LOC_Os10g10244 (Alanine--tRNA ligase), Oryza sativa

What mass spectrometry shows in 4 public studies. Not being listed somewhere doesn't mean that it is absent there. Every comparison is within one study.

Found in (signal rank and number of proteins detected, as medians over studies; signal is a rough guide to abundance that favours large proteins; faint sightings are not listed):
  anther: rank 170 of 1700 (1 study)
  seedling: rank 330 of 4200 (1 study)
  shoot: rank 380 of 4300 (1 study)
  leaf (Oryza sativa with Magnaporthe oryzae): rank 280 of 2300 (1 study)
  shoot (Oryza sativa with Rhizoctonia solani): rank 390 of 4300 (1 study)

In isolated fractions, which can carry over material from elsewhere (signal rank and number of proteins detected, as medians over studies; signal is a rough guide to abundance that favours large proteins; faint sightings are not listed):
  shoot, extracellular vesicles: rank 690 of 3900 (1 study)
  shoot, extracellular vesicles (Oryza sativa with Rhizoctonia solani): rank 930 of 3300 (1 study)